Chlorocebus sabaeus Ectonucleotide pyrophosphatase/phosphodiesterase 4 (ENPP4)

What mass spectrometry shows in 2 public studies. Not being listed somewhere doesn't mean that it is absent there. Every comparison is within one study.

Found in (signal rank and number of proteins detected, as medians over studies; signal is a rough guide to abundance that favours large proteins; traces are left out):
- COS-7 cells [rank 3300 of 7900 (1 study)]
- Vero E6 cells (Chlorocebus sabaeus with Severe acute respiratory syndrome coronavirus 2) [rank 3200 of 6100 (1 study)]
- Vero E6 cells [rank 3300 of 6100 (1 study)]